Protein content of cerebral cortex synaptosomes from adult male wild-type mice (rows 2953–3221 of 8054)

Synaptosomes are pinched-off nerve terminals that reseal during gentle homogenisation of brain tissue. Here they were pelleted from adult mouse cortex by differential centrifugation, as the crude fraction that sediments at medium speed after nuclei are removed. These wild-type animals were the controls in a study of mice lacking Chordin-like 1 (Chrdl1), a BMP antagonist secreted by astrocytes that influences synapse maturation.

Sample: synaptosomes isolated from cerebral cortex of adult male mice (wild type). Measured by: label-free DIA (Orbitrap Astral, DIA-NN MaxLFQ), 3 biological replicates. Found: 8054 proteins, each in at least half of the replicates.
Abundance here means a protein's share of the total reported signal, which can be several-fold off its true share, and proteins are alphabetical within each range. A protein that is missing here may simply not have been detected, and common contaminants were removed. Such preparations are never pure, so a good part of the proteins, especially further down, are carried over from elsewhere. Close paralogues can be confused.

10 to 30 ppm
Aacs [annotated in: cytoplasm and cytosol]
Aar2
Aarsd1 [annotated in: cytoplasm]
Acacb [annotated in: mitochondrion]
Acot8 [annotated in: peroxisome]
Acyp2
Adcy3 [annotated in: cell membrane and cell projection]
Adrm1 [annotated in: cytoplasm and nucleus]
Agpat5 [annotated in: endoplasmic reticulum and nucleus]
Aip [annotated in: cytoplasm]
Als2
Ank1 [annotated in: cytoplasm and cytoskeleton]
Ankrd13a [annotated in: cell membrane and late endosome]
Ankrd17 [annotated in: cytoplasm and nucleus]
Apba2
Apbb1 [annotated in: cell membrane and cytoplasm]
Apeh [annotated in: cytoplasm]
Apex1 [annotated in: nucleus and nucleolus]
Arfgef3 [annotated in: cytoplasmic vesicle and secretory vesicle]
Arl6ip1 [annotated in: endomembrane system and endoplasmic reticulum]
Atg16l1 [annotated in: cytoplasm and preautophagosomal structure membrane]
B4galnt1 [annotated in: Golgi]
Babam2 [annotated in: cytoplasm and nucleus]
Bcat2 [annotated in: mitochondrion]
Bckdha [annotated in: mitochondrion]
Birc6 [annotated in: Golgi and endosome]
Bpnt2 [annotated in: Golgi]
C1ql3 [annotated in: secreted]
C2cd5 [annotated in: cytoplasmic vesicle membrane and cytoplasm]
Camsap3 [annotated in: cytoplasm and cytoskeleton]
Carm1 [annotated in: nucleus and cytoplasm]
Carmil2 [annotated in: cytoplasm and cytoskeleton]
Cbarp [annotated in: cytoplasmic vesicle and secretory vesicle]
Cc2d1a [annotated in: cytoplasm and nucleus]
Cc2d1b [annotated in: nucleus]
Ccdc22 [annotated in: endosome and cytoplasm]
Ccdc93 [annotated in: early endosome]
Cdc42ep4 [annotated in: endomembrane system and cytoplasm]
Chmp7 [annotated in: cytoplasm and nucleus]
Ciapin1 [annotated in: cytoplasm and nucleus]
Cnnm1 [annotated in: cell membrane]
Coa7 [annotated in: mitochondrion]
Cops7b [annotated in: cytoplasm and nucleus]
Coq3 [annotated in: mitochondrion]
Coq5 [annotated in: mitochondrion]
Coq6 [annotated in: mitochondrion and Golgi]
Csnk1g3 [annotated in: cytoplasm]
Cul4a
Cuta
Dcun1d1 [annotated in: nucleus and cytoplasm]
Ddah2 [annotated in: cytoplasm and mitochondrion]
Dgki [annotated in: cell projection and axon]
Dhrs7 [annotated in: endoplasmic reticulum]
Dhx30 [annotated in: cytoplasm and mitochondrion]
Dhx36 [annotated in: nucleus and cytoplasm]
Diaph2
Dnaja4 [annotated in: membrane]
Dnajb1 [annotated in: cytoplasm and nucleus]
Dnajb4 [annotated in: cytoplasm and cell membrane]
Doc2a [annotated in: cytoplasmic vesicle and secretory vesicle]
Dock10 [annotated in: nucleus and cytoplasm]
Dock4 [annotated in: cell membrane and cytoplasm]
Dpf1 [annotated in: cytoplasm and nucleus]
Ebp [annotated in: endoplasmic reticulum and nucleus]
Eef1akmt1 [annotated in: cytoplasm]
Eif1b
Eif6 [annotated in: cytoplasm and nucleus]
Elavl1 [annotated in: cytoplasm and nucleus]
Elavl2
Elmo1 [annotated in: cytoplasm and cell membrane]
Elmod2
Elp2 [annotated in: cytoplasm and nucleus]
Emc7 [annotated in: endoplasmic reticulum]
Emc8 [annotated in: endoplasmic reticulum]
Endog [annotated in: mitochondrion]
Endou [annotated in: secreted]
Ephb2 [annotated in: cell membrane and cell projection]
Erbb4 [annotated in: cell membrane and nucleus]
Errfi1 [annotated in: cytoplasm and cell membrane]
Etnk1 [annotated in: cytoplasm]
Eva1a [annotated in: endoplasmic reticulum and lysosome]
FAM120A [annotated in: cytoplasm and cell membrane]
Fam171b [annotated in: cytoplasmic granule and membrane]
Fam210a [annotated in: membrane and mitochondrion]
Fam234b [annotated in: membrane and Golgi]
Fam241b [annotated in: membrane]
Fbxl20 [annotated in: cytoplasm]
Fgfr1op2 [annotated in: cytoplasm]
Flrt1 [annotated in: cell membrane and endoplasmic reticulum]
Flrt2 [annotated in: cell membrane and endoplasmic reticulum]
Flrt3 [annotated in: cell membrane and presynaptic cell membrane]
Fnbp1 [annotated in: cytoplasm and cytoskeleton]
Fnta
Fuom
Fxr2 [annotated in: cytoplasm and cytoplasmic ribonucleoprotein granule]
Galk1
Gapvd1 [annotated in: membrane and endosome]
Gbf1 [annotated in: Golgi and endoplasmic reticulum]
Gemin5 [annotated in: nucleus and nucleoplasm]
Gga1 [annotated in: Golgi and endosome membrane]
Gjc3 [annotated in: cell membrane and cell junction]
Glcci1
Gldc [annotated in: mitochondrion]
Gls2 [annotated in: mitochondrion]
Gng13 [annotated in: cell membrane]
Gng5 [annotated in: cell membrane]
Gprasp1 [annotated in: cytoplasm]
Gpt [annotated in: cytoplasm]
Grik2 [annotated in: cell membrane and postsynaptic cell membrane]
Grik3 [annotated in: cell membrane and postsynaptic cell membrane]
Gys1
H2az1/H2az2 [annotated in: nucleus and chromosome]
Habp4 [annotated in: nucleus and cytoplasm]
Hace1 [annotated in: Golgi and cytoplasm]
Hcfc1 [annotated in: nucleus and cytoplasm]
Hdgfl2 [annotated in: cytoplasm and nucleus]
Hmgcs1 [annotated in: cytoplasm]
Hnmt [annotated in: cytoplasm]
Hnrnpdl [annotated in: nucleus and cytoplasm]
Hook3 [annotated in: cytoplasm and cytoskeleton]
Hsd11b1 [annotated in: endoplasmic reticulum]
Igbp1 [annotated in: cytoplasm]
Ilf2 [annotated in: nucleus and nucleolus]
Impdh2 [annotated in: cytoplasm and nucleus]
Iqsec3 [annotated in: cytoplasm and postsynaptic density]
Isoc1
Itgb2 [annotated in: cell membrane and membrane raft]
Jph3 [annotated in: cell membrane and endoplasmic reticulum]
Katnb1 [annotated in: cytoplasm and cytoskeleton]
Kcna6 [annotated in: cell membrane]
Kcnip3
Khdrbs1 [annotated in: nucleus and cytoplasm]
Kif3b [annotated in: cytoplasm and cytoskeleton]
Kyat3
Lrtm2 [annotated in: membrane]
Lyrm4 [annotated in: mitochondrion and nucleus]
Lysmd2
Magi1 [annotated in: cytoplasm and cell membrane]
Man2c1 [annotated in: cytoplasm]
Map3k5 [annotated in: cytoplasm and endoplasmic reticulum]
Mcee [annotated in: mitochondrion]
Mctp1 [annotated in: cytoplasmic vesicle and secretory vesicle]
Mmgt1 [annotated in: endoplasmic reticulum and Golgi]
Mrpl22 [annotated in: mitochondrion]
Mrpl28 [annotated in: mitochondrion]
Mrpl4 [annotated in: mitochondrion]
Mrpl9 [annotated in: mitochondrion]
Mrps27 [annotated in: cytoplasm and mitochondrion]
Mrps5 [annotated in: mitochondrion]
Naa15 [annotated in: cytoplasm and nucleus]
Nagk
Nck1 [annotated in: cytoplasm and endoplasmic reticulum]
Ngly1 [annotated in: cytoplasm]
Nmral1 [annotated in: cytoplasm and perinuclear region]
Nol9 [annotated in: nucleus and nucleolus]
Nop56 [annotated in: nucleus and nucleolus]
Nos1 [annotated in: cell membrane and sarcolemma]
Nras [annotated in: cell membrane and Golgi]
Nsdhl [annotated in: endoplasmic reticulum and lipid droplet]
Nudt12 [annotated in: cytoplasm and peroxisome]
Nudt4 [annotated in: cytoplasm]
Osbpl3 [annotated in: endoplasmic reticulum and cytoplasm]
Pak5 [annotated in: mitochondrion and cytoplasm]
Pcbp3 [annotated in: cytoplasm]
Pcdh7
Pcdh9
Pcdhgc3
Pcsk2 [annotated in: cytoplasmic vesicle and secretory vesicle]
Pcyt1b [annotated in: endoplasmic reticulum and cytoplasm]
Pde4b
Pde6d [annotated in: cytoplasm and cytosol]
Pex14 [annotated in: peroxisome]
Pi4k2a [annotated in: Golgi and membrane raft]
Pid1 [annotated in: cytoplasm]
Pik3ap1 [annotated in: cytoplasm and cell membrane]
Pikfyve [annotated in: endosome membrane and early endosome membrane]
Plcb4
Plcd1
Plin3 [annotated in: lipid droplet and endosome membrane]
Plppr2 [annotated in: membrane]
Plrg1 [annotated in: nucleus]
Plxdc2 [annotated in: membrane]
Pnkd [annotated in: cell membrane and mitochondrion]
Pnpla8 [annotated in: endoplasmic reticulum and mitochondrion]
Pnpo
Ppox [annotated in: mitochondrion]
Ppp1r11
Ppp1r2
Ppp2r5b [annotated in: cytoplasm]
Prex1 [annotated in: cytoplasm and cytosol]
Prkaa1 [annotated in: cytoplasm and nucleus]
Prpf19 [annotated in: nucleus and nucleoplasm]
Prrc2c [annotated in: cytoplasm and stress granule]
Pwp1 [annotated in: nucleus and nucleolus]
QNG1
Rab2b [annotated in: cell membrane and endoplasmic reticulum]
Rab34 [annotated in: cytoplasm and Golgi]
Rae1 [annotated in: cytoplasm and nucleus]
Rangap1 [annotated in: cytoplasm and nucleus]
Rbsn [annotated in: cell membrane and early endosome membrane]
Reep1 [annotated in: membrane and mitochondrion]
Reps2 [annotated in: cytoplasm]
Retreg2 [annotated in: endoplasmic reticulum]
Rexo2 [annotated in: mitochondrion and cytoplasm]
Rgs10 [annotated in: cytoplasm and cytosol]
Ric8a [annotated in: cytoplasm and cell cortex]
Rimoc1 [annotated in: cytoplasm and cytosol]
Rsu1
Ruvbl1 [annotated in: nucleus and nucleoplasm]
Scpep1 [annotated in: secreted]
Sdcbp [annotated in: cell junction and focal adhesion]
Sec23b [annotated in: cytoplasmic vesicle and copii-coated vesicle membrane]
Sema4d [annotated in: cell membrane]
Serinc1 [annotated in: endoplasmic reticulum]
Serinc5 [annotated in: cell membrane]
Sfxn4 [annotated in: mitochondrion]
Slc22a17 [annotated in: cell membrane and vacuole]
Slc25a36 [annotated in: mitochondrion]
Slc39a12 [annotated in: membrane]
Slc39a7 [annotated in: endoplasmic reticulum and Golgi]
Slc4a3 [annotated in: cell membrane]
Slirp [annotated in: mitochondrion and nucleus]
Snap29 [annotated in: cytoplasm and Golgi]
Snrpb [annotated in: cytoplasm and cytosol]
Snrpb2 [annotated in: nucleus]
Snrpd3 [annotated in: cytoplasm and cytosol]
Sorbs1 [annotated in: cell junction and adherens junction]
Sorcs1 [annotated in: membrane]
Sphkap [annotated in: cytoplasm]
Ssb [annotated in: nucleus]
St3gal5 [annotated in: Golgi]
Stard3nl [annotated in: late endosome membrane]
Stt3a [annotated in: endoplasmic reticulum]
Suox [annotated in: mitochondrion]
Surf1 [annotated in: mitochondrion]
Syt17 [annotated in: membrane]
Tapt1 [annotated in: cytoplasm and cytoskeleton]
Tbc1d22b
Timm17b [annotated in: mitochondrion]
Tjp1 [annotated in: cell membrane and cell junction]
Tm9sf4 [annotated in: membrane and Golgi]
Tmeff1 [annotated in: cell membrane]
Tmem43 [annotated in: endoplasmic reticulum and nucleus]
Tmem9b [annotated in: lysosome and early endosome membrane]
Tmt1a
Tnc [annotated in: secreted and extracellular space]
Trappc1 [annotated in: Golgi and endoplasmic reticulum]
Trappc2 [annotated in: cytoplasm and perinuclear region]
Trpv2 [annotated in: cell membrane and cytoplasm]
Tsc2 [annotated in: lysosome and cytoplasm]
Tspan3 [annotated in: membrane]
Txndc12 [annotated in: endoplasmic reticulum]
U2af2 [annotated in: nucleus]
Uap1l1
Ubap1 [annotated in: cytoplasm and cytosol]
Ube2f
Ube2j1 [annotated in: endoplasmic reticulum]
Ube4b [annotated in: cytoplasm and nucleus]
Ubxn4 [annotated in: endoplasmic reticulum and nucleus]
Urod [annotated in: cytoplasm and cytosol]
Usp47 [annotated in: cytoplasm]
Vamp4 [annotated in: Golgi]
Vipas39 [annotated in: cytoplasm and cytoplasmic vesicle]
Vmp1 [annotated in: endoplasmic reticulum and cell membrane]
Vps4b [annotated in: late endosome membrane]
Xpot [annotated in: nucleus and cytoplasm]
Zc3h6
Zfyve1 [annotated in: Golgi and endoplasmic reticulum]
Znfx1 [annotated in: mitochondrion and cytoplasm]